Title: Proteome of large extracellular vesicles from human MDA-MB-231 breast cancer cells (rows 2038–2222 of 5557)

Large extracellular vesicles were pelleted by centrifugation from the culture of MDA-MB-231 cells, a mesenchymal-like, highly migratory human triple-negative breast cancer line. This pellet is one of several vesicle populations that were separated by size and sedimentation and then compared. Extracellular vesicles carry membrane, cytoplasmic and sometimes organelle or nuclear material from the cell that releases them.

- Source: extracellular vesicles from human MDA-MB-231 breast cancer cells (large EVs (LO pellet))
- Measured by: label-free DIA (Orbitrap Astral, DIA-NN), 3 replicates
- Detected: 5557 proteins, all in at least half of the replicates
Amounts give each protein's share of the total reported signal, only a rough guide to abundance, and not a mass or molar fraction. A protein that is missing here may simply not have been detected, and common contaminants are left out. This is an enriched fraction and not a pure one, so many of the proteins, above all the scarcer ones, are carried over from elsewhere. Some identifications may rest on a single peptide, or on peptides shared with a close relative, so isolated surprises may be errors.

- KRTCAP2 – Dolichyl-diphosphooligosaccharide--protein glycosyltransferase subunit KCP2; 48 ppm
- GORASP2 – Golgi reassembly-stacking protein 2; 48 ppm
- LSM7 – U6 snRNA-associated Sm-like protein LSm7; 48 ppm
- CTSA – Lysosomal protective protein; 48 ppm
- ATRN – Attractin; 48 ppm
- GRHPR – Glyoxylate reductase/hydroxypyruvate reductase; 48 ppm
- SNAP29 – Synaptosomal-associated protein 29; 48 ppm
- SLC37A2 – Glucose-6-phosphate exchanger SLC37A2; 48 ppm
- GRB2 – Growth factor receptor-bound protein 2; 48 ppm
- BCAM – Basal cell adhesion molecule; 48 ppm
- PLA2G7 – Platelet-activating factor acetylhydrolase; 48 ppm
- TPP1 – Tripeptidyl-peptidase 1; 48 ppm
- TMEM214 – Transmembrane protein 214; 48 ppm
- MTFMT – Methionyl-tRNA formyltransferase, mitochondrial; 48 ppm
- COX6B1 – Cytochrome c oxidase subunit 6B1; 48 ppm
- KPNA6 – Importin subunit alpha-7; 48 ppm
- COX5A – Cytochrome c oxidase subunit 5A, mitochondrial; 48 ppm
- RPL31 – Large ribosomal subunit protein eL31; 48 ppm
- PPP1CC – Serine/threonine-protein phosphatase PP1-gamma catalytic subunit; 48 ppm
- MAT2B – Methionine adenosyltransferase 2 subunit beta; 48 ppm
- SMS – Spermine synthase; 47 ppm
- SLC46A1 – Proton-coupled folate transporter; 47 ppm
- TJP1 – Tight junction protein 1; 47 ppm
- DPY19L4 – Probable C-mannosyltransferase DPY19L4; 47 ppm
- RRBP1 – Ribosome-binding protein 1; 47 ppm
- DNAJC13 – DnaJ homolog subfamily C member 13; 47 ppm
- S100A9 – Protein S100-A9; 47 ppm
- TOMM70 – Mitochondrial import receptor subunit TOM70; 47 ppm
- CTNNBL1 – Beta-catenin-like protein 1; 47 ppm
- TELO2 – Telomere length regulation protein TEL2 homolog; 47 ppm
- U2AF2 – Splicing factor U2AF 65 kDa subunit; 47 ppm
- TMEM59 – Transmembrane protein 59; 47 ppm
- PPP3R1 – Calcineurin subunit B type 1; 47 ppm
- TOR3A – Torsin-3A; 47 ppm
- GNAI1 – Guanine nucleotide-binding protein G(i) subunit alpha-1; 47 ppm
- EXOC3 – Exocyst complex component 3; 47 ppm
- RFC1 – Replication factor C subunit 1; 47 ppm
- ROR1 – Inactive tyrosine-protein kinase transmembrane receptor ROR1; 47 ppm
- RCC2 – Protein RCC2; 47 ppm
- MAP2K2 – Dual specificity mitogen-activated protein kinase kinase 2; 47 ppm
- LUC7L – Putative RNA-binding protein Luc7-like 1; 47 ppm
- GMFB – Glia maturation factor beta; 47 ppm
- COMMD2 – COMM domain-containing protein 2; 47 ppm
- FDXR – NADPH:adrenodoxin oxidoreductase, mitochondrial; 47 ppm
- SYNGR1 – Synaptogyrin-1; 47 ppm
- EIF2AK4 – eIF-2-alpha kinase GCN2; 47 ppm
- USP15 – Ubiquitin carboxyl-terminal hydrolase 15; 47 ppm
- LARS2 – Leucine--tRNA ligase, mitochondrial; 47 ppm
- GDI1 – Rab GDP dissociation inhibitor alpha; 47 ppm
- TUBB3 – Tubulin beta-3 chain; 46 ppm
- CMPK1 – UMP-CMP kinase; 46 ppm
- SLC31A1 – High affinity copper uptake protein 1; 46 ppm
- PLSCR3 – Phospholipid scramblase 3; 46 ppm
- PCCA – Propionyl-CoA carboxylase alpha chain, mitochondrial; 46 ppm
- SLC35C1 – GDP-fucose transporter 1; 46 ppm
- DUT – Deoxyuridine 5'-triphosphate nucleotidohydrolase, mitochondrial; 46 ppm
- UTP15 – U3 small nucleolar RNA-associated protein 15 homolog; 46 ppm
- EPRS1 – Bifunctional glutamate/proline--tRNA ligase; 46 ppm
- SLC9A1 – Sodium/hydrogen exchanger 1; 46 ppm
- LOXL4 – Lysyl oxidase homolog 4; 46 ppm
- FKBP4 – Peptidyl-prolyl cis-trans isomerase FKBP4; 46 ppm
- NDUFA2 – NADH dehydrogenase [ubiquinone] 1 alpha subcomplex subunit 2; 46 ppm
- KIF13B – Kinesin-like protein KIF13B; 46 ppm
- PKP3 – Plakophilin-3; 46 ppm
- MTG1 – Mitochondrial ribosome-associated GTPase 1; 46 ppm
- GK – Glycerol kinase; 46 ppm
- PLPP3 – Phospholipid phosphatase 3; 46 ppm
- OSGEPL1 – tRNA N6-adenosine threonylcarbamoyltransferase, mitochondrial; 46 ppm
- EIF4E – Eukaryotic translation initiation factor 4E; 45 ppm
- ADPRS – ADP-ribosylhydrolase ARH3; 45 ppm
- PCYOX1L – Prenylcysteine oxidase 1-like; 45 ppm
- ETFA – Electron transfer flavoprotein subunit alpha, mitochondrial; 45 ppm
- RCE1 – CAAX prenyl protease 2; 45 ppm
- COL3A1 – Collagen alpha-1(III) chain; 45 ppm
- SLC39A13 – Zinc transporter ZIP13; 45 ppm
- KRT7 – Keratin, type II cytoskeletal 7; 45 ppm
- PPP6C – Serine/threonine-protein phosphatase 6 catalytic subunit; 45 ppm
- GALNT6 – Polypeptide N-acetylgalactosaminyltransferase 6; 45 ppm
- FMNL2 – Formin-like protein 2; 45 ppm
- HNRNPDL – Heterogeneous nuclear ribonucleoprotein D-like; 45 ppm
- MARS1 – Methionine--tRNA ligase, cytoplasmic; 45 ppm
- RHOG – Rho-related GTP-binding protein RhoG; 45 ppm
- SPP1 – Osteopontin; 45 ppm
- CCDC134 – Coiled-coil domain-containing protein 134; 45 ppm
- FAR1 – Fatty acyl-CoA reductase 1; 45 ppm
- SRSF2 – Serine/arginine-rich splicing factor 2; 45 ppm
- TMEM222 – Transmembrane protein 222; 44 ppm
- PTPRF – Receptor-type tyrosine-protein phosphatase F; 44 ppm
- LIMA1 – LIM domain and actin-binding protein 1; 44 ppm
- NEB – Nebulin; 44 ppm
- IPO4 – Importin-4; 44 ppm
- LSM2 – U6 snRNA-associated Sm-like protein LSm2; 44 ppm
- SLC41A2 – Solute carrier family 41 member 2; 44 ppm
- NDFIP2 – NEDD4 family-interacting protein 2; 44 ppm
- COPS5 – COP9 signalosome complex subunit 5; 44 ppm
- KIAA2013 – Uncharacterized protein KIAA2013; 44 ppm
- ACSL1 – Long-chain-fatty-acid--CoA ligase 1; 44 ppm
- NEDD4L – E3 ubiquitin-protein ligase NEDD4-like; 44 ppm
- SNRPD1 – Small nuclear ribonucleoprotein Sm D1; 44 ppm
- RUFY2 – RUN and FYVE domain-containing protein 2; 44 ppm
- SLC7A11 – Cystine/glutamate transporter; 44 ppm
- KATNB1 – Katanin p80 WD40 repeat-containing subunit B1; 44 ppm
- USP12 – Ubiquitin carboxyl-terminal hydrolase 12; 44 ppm
- SNX17 – Sorting nexin-17; 44 ppm
- UPF1 – Regulator of nonsense transcripts 1; 44 ppm
- ULBP3 – UL16-binding protein 3; 44 ppm
- TMOD3 – Tropomodulin-3; 44 ppm
- EML4 – Echinoderm microtubule-associated protein-like 4; 44 ppm
- MTPN – Myotrophin; 44 ppm
- TSKU – Tsukushi; 44 ppm
- EIF2B1 – Translation initiation factor eIF2B subunit alpha; 44 ppm
- EPB41L2 – Band 4.1-like protein 2; 44 ppm
- BNIP3 – BCL2/adenovirus E1B 19 kDa protein-interacting protein 3; 44 ppm
- TSPAN9 – Tetraspanin-9; 44 ppm
- EIF4B – Eukaryotic translation initiation factor 4B; 44 ppm
- TOM1L1 – TOM1-like protein 1; 44 ppm
- BAG2 – BAG family molecular chaperone regulator 2; 43 ppm
- EEF1E1 – Eukaryotic translation elongation factor 1 epsilon-1; 43 ppm
- UGCG – Ceramide glucosyltransferase; 43 ppm
- HRH1 – Histamine H1 receptor; 43 ppm
- PKP1 – Plakophilin-1; 43 ppm
- CCBE1 – Collagen and calcium-binding EGF domain-containing protein 1; 43 ppm
- TTLL12 – Tubulin--tyrosine ligase-like protein 12; 43 ppm
- TIMM10B – Mitochondrial import inner membrane translocase subunit Tim10 B; 43 ppm
- CARM1 – Histone-arginine methyltransferase CARM1; 43 ppm
- SMIM7 – Small integral membrane protein 7; 43 ppm
- PDXK – Pyridoxal kinase; 43 ppm
- ELAVL1 – ELAV-like protein 1; 43 ppm
- ACADM – Medium-chain specific acyl-CoA dehydrogenase, mitochondrial; 43 ppm
- ABCB1 – ATP-dependent translocase ABCB1; 43 ppm
- GGT1 – Glutathione hydrolase 1 proenzyme; 43 ppm
- UBE2Z – Ubiquitin-conjugating enzyme E2 Z; 43 ppm
- GLIPR2 – Golgi-associated plant pathogenesis-related protein 1; 43 ppm
- NDUFAF1 – Complex I intermediate-associated protein 30, mitochondrial; 43 ppm
- ATR – Serine/threonine-protein kinase ATR; 43 ppm
- RPL36 – Large ribosomal subunit protein eL36; 43 ppm
- STUB1 – E3 ubiquitin-protein ligase CHIP; 43 ppm
- MTX1 – Metaxin-1; 43 ppm
- DCXR – L-xylulose reductase; 43 ppm
- TRIO – Triple functional domain protein; 43 ppm
- STARD7 – StAR-related lipid transfer protein 7, mitochondrial; 43 ppm
- ENO3 – Beta-enolase; 43 ppm
- NCCRP1 – F-box only protein 50; 43 ppm
- PACSIN3 – Protein kinase C and casein kinase substrate in neurons protein 3; 43 ppm
- HEXA – Beta-hexosaminidase subunit alpha; 43 ppm
- NUDT3 – Diphosphoinositol polyphosphate phosphohydrolase 1; 43 ppm
- SLC7A2 – Cationic amino acid transporter 2; 43 ppm
- SNX9 – Sorting nexin-9; 43 ppm
- SRPK1 – SRSF protein kinase 1; 43 ppm
- STXBP2 – Syntaxin-binding protein 2; 43 ppm
- EXTL2 – Exostosin-like 2; 43 ppm
- THOC5 – THO complex subunit 5; 43 ppm
- KIF3B – Kinesin-like protein KIF3B; 43 ppm
- MT-ND5 – NADH-ubiquinone oxidoreductase chain 5; 43 ppm
- SND1 – Staphylococcal nuclease domain-containing protein 1; 42 ppm
- PITPNA – Phosphatidylinositol transfer protein alpha isoform; 42 ppm
- CLCC1 – Chloride channel CLIC-like protein 1; 42 ppm
- ATP6AP2 – Renin receptor; 42 ppm
- MRPL50 – Large ribosomal subunit protein mL50; 42 ppm
- FXN – Frataxin, mitochondrial; 42 ppm
- VPS25 – Vacuolar protein-sorting-associated protein 25; 42 ppm
- DOCK1 – Dedicator of cytokinesis protein 1; 42 ppm
- BRK1 – Protein BRICK1; 42 ppm
- MT-ND2 – NADH-ubiquinone oxidoreductase chain 2; 42 ppm
- SH3KBP1 – SH3 domain-containing kinase-binding protein 1; 42 ppm
- TMEM237 – Transmembrane protein 237; 42 ppm
- PARD6B – Partitioning defective 6 homolog beta; 42 ppm
- KIF2C – Kinesin-like protein KIF2C; 42 ppm
- MEAK7 – MTOR-associated protein MEAK7; 42 ppm
- SEPTIN10 – Septin-10; 42 ppm
- ALDH1B1 – Aldehyde dehydrogenase X, mitochondrial; 42 ppm
- PRKAA1 – 5'-AMP-activated protein kinase catalytic subunit alpha-1; 42 ppm
- PTPRM – Receptor-type tyrosine-protein phosphatase mu; 42 ppm
- RPL17 – Large ribosomal subunit protein uL22; 42 ppm
- SLC23A2 – Solute carrier family 23 member 2; 42 ppm
- GSTK1 – Glutathione S-transferase kappa 1; 42 ppm
- CPSF6 – Cleavage and polyadenylation specificity factor subunit 6; 42 ppm
- NFS1 – Cysteine desulfurase; 42 ppm
- HNRNPM – Heterogeneous nuclear ribonucleoprotein M; 42 ppm
- TIMM21 – Mitochondrial import inner membrane translocase subunit Tim21; 42 ppm
- CLPB – Mitochondrial disaggregase; 42 ppm
- AIMP2 – Aminoacyl tRNA synthase complex-interacting multifunctional protein 2; 41 ppm
- ENOPH1 – Enolase-phosphatase E1; 41 ppm
- LGMN – Legumain; 41 ppm
- TK2 – Thymidine kinase 2, mitochondrial; 41 ppm